## Soluble proteome of Chinese hamster ovary CHO-K1 cells [1-336 of 672]

CHO-K1 cells, a Chinese hamster ovary line widely used to produce biopharmaceuticals, were grown in suspension culture. They were broken with glass beads in a Tris-EDTA buffer, and the soluble supernatant left after high-speed centrifugation was digested with trypsin. The peptides were desalted by reversed-phase solid-phase extraction. The study compared the routine manual clean-up on C18 cartridges with semi-automated workflows on a positive-pressure workstation.

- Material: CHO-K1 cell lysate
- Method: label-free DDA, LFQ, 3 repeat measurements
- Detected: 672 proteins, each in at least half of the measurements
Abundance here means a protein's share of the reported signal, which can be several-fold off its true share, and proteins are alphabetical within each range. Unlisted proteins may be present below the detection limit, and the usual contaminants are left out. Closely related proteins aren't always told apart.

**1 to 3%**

| symbol | name |
| --- | --- |
| Aldoa | Fructose-bisphosphate aldolase |
| Cct2 | T-complex protein 1 subunit beta |
| Cfl1 | Cofilin-1 |
| H671_1g3330 | Tubulin beta chain |
| H671_3g10393 | Annexin |
| H671_7g18350 | Rho GDP-dissociation inhibitor 1 |
| Hmgcs1 | 3-hydroxy-3-methylglutaryl coenzyme A synthase |
| HSPA5 | Endoplasmic reticulum chaperone BiP |
| Hspa8 | Heat shock cognate protein |
| I79_001469 | Transketolase |
| I79_002427 | Fatty acid synthase |
| I79_002954 | Peroxiredoxin-1 |
| I79_006338 | T-complex protein 1 subunit epsilon |
| I79_009786 | T-complex protein 1 subunit alpha |
| I79_017373 | Bifunctional purine biosynthesis protein PURH |
| I79_017480 | L-lactate dehydrogenase |
| I79_018157 | Glutathione S-transferase P |
| P4hb | Protein disulfide-isomerase |
| Uba1 | Ubiquitin activating enzyme E1 |

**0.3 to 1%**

| gene | protein |
| --- | --- |
| Aars | Alanyl-tRNA synthetase, cytoplasmic |
| Ahcy | Adenosylhomocysteinase |
| Akr1a1 | Alcohol dehydrogenase |
| Calm1 | Caltractin-like protein |
| Calr | Calreticulin |
| Cap1 | Adenylyl cyclase-associated protein |
| Cct3 | T-complex protein 1 subunit gamma |
| Cct6a | T-complex protein 1 subunit zeta |
| Clic1 | Chloride intracellular channel protein |
| Cndp2 | Cytosolic non-specific dipeptidase |
| Cse1l | Exportin-2 |
| Eef1b2 | Elongation factor 1-beta |
| Eif5a | Eukaryotic translation initiation factor 5A |
| Gdi2 | Rab GDP dissociation inhibitor |
| H671_1g1311 | Annexin |
| H671_1g3008 | S-(hydroxymethyl)glutathione dehydrogenase |
| H671_1g3381 | Protein S100 |
| H671_2g5770 | Prostaglandin reductase 1-like protein |
| H671_2g6173 | Nuclear migration protein nudC-like protein |
| H671_3g9879 | 60S acidic ribosomal protein P2 |
| H671_5g14786 | C-1-tetrahydrofolate synthase, cytoplasmic |
| H671_8g19557 | Protein disulfide-isomerase |
| Hsp90b1 | Endoplasmin |
| Hsph1 | Heat shock protein |
| I79_000830 | Trifunctional purine biosynthetic protein adenosine-3 |
| I79_001211 | Phosphatidylethanolamine-binding protein 1 |
| I79_001345 | Peptidylprolyl isomerase |
| I79_004663 | Cytoplasmic dynein 1 heavy chain 1 |
| I79_006488 | Transgelin |
| I79_007989 | Farnesyl pyrophosphate synthetase |
| I79_008638 | Malate dehydrogenase |
| I79_009386 | Filamin-B |
| I79_009782 | Acetyl-CoA acetyltransferase, cytosolic |
| I79_010526 | Peptidyl-prolyl cis-trans isomerase |
| I79_011006 | Guanine nucleotide-binding protein subunit beta-2-like 1 |
| I79_011374 | 14-3-3 protein zeta/delta |
| I79_012486 | Phosphoglycerate kinase |
| I79_012581 | D-3-phosphoglycerate dehydrogenase |
| I79_015737 | Poly(RC)-binding protein 1 |
| I79_017344 | Glyceraldehyde-3-phosphate dehydrogenase |
| I79_018133 | S-formylglutathione hydrolase |
| I79_018538 | Galectin |
| I79_020107 | Hypoxia up-regulated protein 1 |
| I79_021963 | Aldose reductase-related protein 2 |
| I79_022246 | Protein DJ-1 |
| I79_022400 | Nucleolin |
| I79_023445 | 6-phosphogluconate dehydrogenase, decarboxylating |
| Nsfl1c | NSFL1 cofactor p47 |
| Pa2g4 | Proliferation-associated protein 2G4 |
| Pcna | Proliferating cell nuclear antigen |
| Psmd2 | 26S proteasome non-ATPase regulatory subunit 2-like protein |
| Rpl13 | 60S ribosomal protein L13 |
| Rpl3 | 60S ribosomal protein L3 |
| Rpl6 | 60S ribosomal protein L6 |
| Rpl8 | 60S ribosomal protein L8 |
| Rplp0 | 60S acidic ribosomal protein P0 |
| Rpsa | Laminin receptor |
| Serpinh1 | Serpin H1 |
| Stip1 | Stress-induced-phosphoprotein 1 |
| Ywhaq | 14-3-3 protein theta |

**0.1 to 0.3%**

| gene | protein name |
| --- | --- |
| Abce1 | ATP-binding cassette sub-family E member 1 |
| ADK | Adenosine kinase |
| Adsl | Adenylosuccinate lyase |
| Ahsa1 | Activator of 90 kDa heat shock protein ATPase-like 1 |
| Aimp1 | Aminoacyl tRNA synthase complex-interacting multifunctional protein 1 |
| Arpc1b | Actin-related protein 2/3 complex subunit |
| Caprin1 | Caprin-1 |
| Cat | Catalase |
| Csrp1 | Cysteine and glycine-rich protein 1 |
| Ctsz | Cathepsin Z |
| Ddb1 | DNA damage-binding protein 1 |
| Ddx3x | ATP-dependent RNA helicase DDX3X |
| Dpp3 | Dipeptidyl peptidase 3 |
| Dstn | Destrin |
| Eef1d | Elongation factor 1-delta |
| Eif2s1 | Eukaryotic translation initiation factor 2 subunit 1 |
| Eif2s3x | Eukaryotic translation initiation factor 2 subunit 3 |
| EIF3C | Eukaryotic translation initiation factor 3 subunit C |
| Eif3g | Eukaryotic translation initiation factor 3 subunit G |
| Eif3i | Eukaryotic translation initiation factor 3 subunit I |
| G6pdx | Glucose-6-phosphate 1-dehydrogenase |
| Ganab | Neutral alpha-glucosidase AB |
| Gm10269 | 60S ribosomal protein L35 |
| Gstm5 | Glutathione S-transferase |
| H671_1g1638 | Tropomyosin alpha-1 chain-like protein |
| H671_1g1934 | 26S proteasome non-ATPase regulatory subunit 6 |
| H671_1g2886 | High mobility group protein B1 |
| H671_1g3742 | Cornifin-A-like protein |
| H671_20982 | 40S ribosomal protein S9-like protein |
| H671_2g6481 | Heat shock protein |
| H671_3g8924 | PDZ and LIM domain protein 1 |
| H671_3g9883 | Transaldolase |
| H671_4g12093 | Dual specificity protein phosphatase 7-like protein |
| H671_4g13390 | Translational activator GCN1-like protein |
| H671_5g13754 | Prefoldin subunit 2-like protein |
| H671_5g14835 | Peroxiredoxin-6-like protein |
| H671_7g18194 | Nucleoside diphosphate kinase |
| H671_xg20529 | 3-hydroxyacyl-CoA dehydrogenase type-2 |
| Hdlbp | Vigilin |
| Hnrnpab | Heterogeneous nuclear ribonucleoprotein A/B |
| I79_000033 | Isopentenyl-diphosphate Delta-isomerase 1 |
| I79_000086 | Bifunctional aminoacyl-tRNA synthetase |
| I79_000779 | T-complex protein 1 subunit theta |
| I79_001246 | Lupus La protein-like |
| I79_002180 | Vinculin |
| I79_002261 | Leukocyte elastase inhibitor A |
| I79_002584 | Protein phosphatase 1G |
| I79_002670 | Cullin-associated NEDD8-dissociated protein 1 |
| I79_003304 | Calcyclin-binding protein |
| I79_003356 | Aspartyl-tRNA synthetase, cytoplasmic |
| I79_003742 | Sorbitol dehydrogenase |
| I79_004332 | Heat shock 70 kDa protein 4 |
| I79_005709 | 60S ribosomal protein L23 |
| I79_005880 | Hsp90 co-chaperone Cdc37 |
| I79_005991 | Fumarate hydratase, mitochondrial |
| I79_006047 | Inorganic pyrophosphatase |
| I79_006244 | Galectin |
| I79_006852 | 6-phosphofructokinase |
| I79_006890 | Adenylate kinase 2, mitochondrial |
| I79_007263 | Malate dehydrogenase |
| I79_007616 | Protein disulfide-isomerase A6 |
| I79_008220 | Far upstream element-binding protein 2 |
| I79_008337 | Peroxiredoxin-2 |
| I79_009349 | Scavenger mRNA-decapping enzyme DcpS |
| I79_009588 | Hepatoma-derived growth factor |
| I79_009926 | Aldose reductase |
| I79_010870 | Glycyl-tRNA synthetase |
| I79_011108 | 14-3-3 protein eta |
| I79_012342 | Dihydropyrimidinase-related protein 2 |
| I79_012882 | Macrophage-capping protein |
| I79_013121 | Thioredoxin reductase 1, cytoplasmic |
| I79_013759 | 60S ribosomal protein L7 |
| I79_013857 | Thimet oligopeptidase |
| I79_014645 | Ubiquitin carboxyl-terminal hydrolase |
| I79_015854 | Tubulin--tyrosine ligase-like protein 12 |
| I79_016134 | Moesin |
| I79_016573 | Tubulin alpha chain |
| I79_016665 | Aldehyde dehydrogenase family 16 member A1 |
| I79_017309 | Nucleosome-binding protein 1 |
| I79_018166 | Coronin |
| I79_020676 | Alpha-enolase |
| I79_022378 | Ras GTPase-activating-like protein IQGAP1 |
| I79_023184 | Eukaryotic translation initiation factor 4B |
| I79_023509 | Aconitate hydratase, mitochondrial |
| I79_024849 | 26S proteasome non-ATPase regulatory subunit 5 |
| Impdh2 | Inosine-5-monophosphate dehydrogenase |
| Kars | Lysine--tRNA ligase |
| Mapre1 | Microtubule-associated protein RP/EB family member 1 |
| Mcm2 | DNA helicase |
| Mcm4 | DNA helicase |
| Nap1l1 | Nucleosome assembly protein 1-like 1 isoform 1 |
| Pfdn5 | Prefoldin subunit 5 |
| Prmt1 | Protein arginine N-methyltransferase 1 |
| Psmd13 | 26S proteasome non-ATPase regulatory subunit 13-like protein |
| Psmd14 | 26S proteasome non-ATPase regulatory subunit 14 |
| Psmd4 | 26S proteasome non-ATPase regulatory subunit 4 |
| Psmd7 | 26S proteasome non-ATPase regulatory subunit 7 |
| Rdx | Radixin |
| Rpl11 | 60S ribosomal protein L11 |
| Rpl18a | 60S ribosomal protein L18a |
| Rpl23a | 60S ribosomal protein L23a |
| Rpl9 | 60S ribosomal protein L9 |
| Rps19 | 40S ribosomal protein S19-like protein |
| S100a6 | Protein S100 |
| Sept2 | Septin-2 |
| Sh3bgrl | SH3 domain-binding glutamic acid-rich-like protein |
| Slc9a3r1 | Na(+)/H(+) exchange regulatory cofactor NHE-RF |
| St13 | Hsc70-interacting protein |
| Strap | Serine-threonine kinase receptor-associated protein |
| Tbca | Tubulin-specific chaperone A |
| Tyms | Thymidylate synthase |
| Uchl4 | Ubiquitin carboxyl-terminal hydrolase |
| Usp5 | Ubiquitinyl hydrolase 1 |

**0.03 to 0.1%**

| gene name | protein name |
| --- | --- |
| Abcf1 | ATP-binding cassette sub-family F member 1-like protein |
| Adss | Adenylosuccinate synthetase isozyme 2 |
| AI314180 | Proteasome-associated protein ECM29-like |
| AIMP2 | Aminoacyl tRNA synthase complex-interacting multifunctional protein 2 |
| Arhgap1 | Rho GTPase-activating protein 1 |
| Arl3 | ADP-ribosylation factor-like protein 3 |
| Arpc2 | Arp2/3 complex 34 kDa subunit |
| Carhsp1 | Calcium-regulated heat stable protein 1 |
| Cdc42 | Cell division control protein 42-like |
| Cdk1 | Cell division control protein 2-like |
| Clns1a | Methylosome subunit pICln |
| Cttn | Src substrate cortactin |
| Eif2s2 | Eukaryotic translation initiation factor 2 subunit 2 |
| EIF3A | Eukaryotic translation initiation factor 3 subunit A |
| EIF3D | Eukaryotic translation initiation factor 3 subunit D |
| Eif3f | Eukaryotic translation initiation factor 3 subunit F |
| EIF3L | Eukaryotic translation initiation factor 3 subunit L |
| Eif3m | Eukaryotic translation initiation factor 3 subunit M |
| Eif4e | Eukaryotic translation initiation factor 4E |
| Galm | Aldose 1-epimerase |
| Gm9774 | Proteasomal ubiquitin receptor ADRM1 |
| H671_1g1140 | Inositol-3-phosphate synthase 1-like protein |
| H671_1g1302 | Spectrin beta chain, brain 1 isoform 1 |
| H671_1g1559 | Dynactin subunit 2-like isoform 1 |
| H671_1g2495 | V-type proton ATPase subunit B, brain isoform-like protein |
| H671_1g2647 | 6-phosphogluconolactonase |
| H671_1g2857 | Glutathione S-transferase Mu 1-like protein |
| H671_21221 | Glucose-6-phosphate isomerase |
| H671_2g5691 | Triosephosphate isomerase |
| H671_2g5970 | Myosin-9 |
| H671_2g6218 | Phospholipase A-2-activating protein |
| H671_2g6372 | Pyrroline-5-carboxylate reductase 3-like protein |
| H671_2g6461 | SH3 domain-binding glutamic acid-rich-like protein |
| H671_3g10055 | Alpha-centractin |
| H671_3g10414 | Osteoclast-stimulating factor 1 |
| H671_3g9463 | Kinesin-like protein |
| H671_3g9664 | Neuroblast differentiation-associated protein AHNAK-like protein |
| H671_3g9701 | Cathepsin D |
| H671_4g11508 | Anaphase-promoting complex subunit 7 |
| H671_4g12124 | Glucosidase 2 subunit beta-like isoform 2 |
| H671_4g12565 | Mannose-6-phosphate isomerase |
| H671_4g12678 | Microtubule-associated protein |
| H671_4g12888 | DNA helicase |
| H671_4g13227 | Heat shock protein Hsp20 containing protein |
| H671_4g13282 | Glutaminyl-tRNA synthetase-like protein |
| H671_5g15167 | Perilipin-4-like protein |
| H671_7g18832 | Hematological and neurological expressed 1 protein |
| H671_8g19533 | T-complex protein 1 subunit eta |
| H671_xg20754 | Filamin-A |
| Hn1l | Hematological and neurological expressed 1-like protein |
| Hnrnpf | Hnrpf protein |
| Hspe1 | Heat shock protein |
| I79_000157 | E3 ubiquitin-protein ligase NEDD4 |
| I79_000224 | Adenine phosphoribosyltransferase |
| I79_000232 | Diphosphomevalonate decarboxylase |
| I79_000619 | Serine/threonine-protein kinase PAK 2 |
| I79_001391 | Glyceraldehyde-3-phosphate dehydrogenase |
| I79_001578 | Leucine-rich PPR motif-containing protein, mitochondrial |
| I79_001876 | Ribosome-binding protein 1 |
| I79_002356 | Protein SEC13-like |
| I79_002575 | CAD protein |
| I79_002635 | Protein-glutamine gamma-glutamyltransferase 2 |
| I79_002708 | Phosphoribosylformylglycinamidine synthase |
| I79_003112 | ADP-ribosylation factor 5 |
| I79_003116 | Nuclease domain-containing protein 1 |
| I79_003541 | V-type proton ATPase catalytic subunit A |
| I79_003570 | Isocitrate dehydrogenase |
| I79_003681 | Cathepsin B |
| I79_004057 | Alpha-actinin-1 |
| I79_004200 | Replication protein A 32 kDa subunit |
| I79_004785 | Septin-9 |
| I79_004826 | Aminopeptidase B |
| I79_005451 | Annexin |
| I79_006176 | Calpastatin |
| I79_006739 | 60S ribosomal protein L4 |
| I79_006764 | Acidic leucine-rich nuclear phosphoprotein 32 family member A |
| I79_007504 | Glutathione synthetase |
| I79_007520 | Copine-1 |
| I79_007819 | Leukotriene A-4 hydrolase |
| I79_008246 | CTP synthase |
| I79_008289 | 26S proteasome non-ATPase regulatory subunit 12 |
| I79_009139 | Stress-70 protein, mitochondrial |
| I79_009897 | Uncharacterized protein C20orf135-like |
| I79_011354 | Nuclear transport factor 2 |
| I79_011666 | 14-3-3 protein beta/alpha |
| I79_012527 | Isoleucyl-tRNA synthetase, cytoplasmic |
| I79_012757 | 4-trimethylaminobutyraldehyde dehydrogenase |
| I79_013398 | Protein arginine N-methyltransferase 5 |
| I79_013488 | Protein canopy-like 2 |
| I79_013731 | Myb-binding protein 1A |
| I79_013776 | Coatomer subunit beta |
| I79_014170 | Lysosomal alpha-glucosidase |
| I79_014194 | Glyoxalase domain-containing protein 4 |
| I79_014638 | SUMO-activating enzyme subunit 2 |
| I79_014791 | 60S ribosomal protein L12 |
| I79_016807 | Acetyl-CoA acetyltransferase, mitochondrial |
| I79_017662 | Phosphoserine phosphatase |
| I79_018719 | Glutathione S-transferase A4 |
| I79_019653 | Importin-7 |
| I79_019794 | Suppressor of G2 allele of SKP1-like |
| I79_019852 | Cysteine and histidine-rich domain-containing protein 1 |
| I79_020407 | Ribose-phosphate pyrophosphokinase 2 |
| I79_020820 | Twinfilin-1 |
| I79_021290 | Septin-11 |
| I79_021315 | BAG family molecular chaperone regulator 3 |
| I79_021945 | Pre-mRNA-processing factor 19 |
| I79_022430 | Transcription elongation factor B polypeptide 2 |
| I79_023374 | Adenosylhomocysteinase |
| I79_023569 | Methylosome protein 50 |
| I79_024610 | Protein transport protein Sec31A |
| I79_024805 | Reticulocalbin-3 |
| I79_025566 | Microtubule-associated protein 6 |
| Idh1 | Isocitrate dehydrogenase |
| Ilf3 | Interleukin enhancer-binding factor 3-like protein |
| Lamp-1 | Acidic leucine-rich nuclear phosphoprotein 32 family member B |
| mCG_6739 | 40S ribosomal protein S21 |
| Metap2 | Methionine aminopeptidase 2 |
| MTAP | S-methyl-5-thioadenosine phosphorylase |
| Nedd8 | Ubiquitin-like protein NEDD8 |
| Pafah1b3 | Platelet-activating factor acetylhydrolase IB subunit gamma-like protein |
| Pdap1 | 28 kDa heat-and acid-stable phosphoprotein |
| Pdcd6ip | Programmed cell death 6-interacting protein |
| Pdia3 | Protein disulfide-isomerase |
| Pir | Pirin-like protein |
| Ppib | Peptidyl-prolyl cis-trans isomerase |
| Psma1 | Proteasome subunit alpha type |
| PSME2b | Proteasome activator complex subunit 2 |
| Q99MH4 | Lactate dehydrogenase |
| Qdpr | Dihydropteridine reductase |
| Rpl24 | 60S ribosomal protein L24 |
| Rpl36a | 60S ribosomal protein L36a |
| Rps27a | Ubiquitin-40S ribosomal protein S27a-like protein |
| Rrm1 | Ribonucleoside-diphosphate reductase |
| Rtcb | tRNA-splicing ligase RtcB homolog |
| Stmn1 | Platelet-activating factor acetylhydrolase 2, cytoplasmic-like protein |
| SUCLG1 | Succinate--CoA ligase |
| Tars | Threonyl-tRNA synthetase, cytoplasmic |
| Tceb1 | Transcription elongation factor B polypeptide 1 |
| Tnpo1 | Transportin-1 |
| Txnl1 | Thioredoxin-like protein 1 |
| Uap1 | UDP-N-acetylhexosamine pyrophosphorylase |
| Ube2d3 | Ubiquitin-conjugating enzyme E2 D2 |
| Wars | Tryptophanyl-tRNA synthetase, cytoplasmic |
| Wdr61 | WD repeat-containing protein 61 |

Glycolytic enzymes such as aldolase and lactate dehydrogenase lead the list, together with cofilin and the cytosolic chaperones Hspa8 and the CCT chaperonin subunits. ER-lumen folding proteins (BiP, protein disulfide-isomerase, endoplasmin, calreticulin) and the lipid-synthesis enzymes fatty acid synthase and HMG-CoA synthase also rank high. Because only the soluble fraction after centrifugation was kept, membrane and chromatin proteins are likely underrepresented.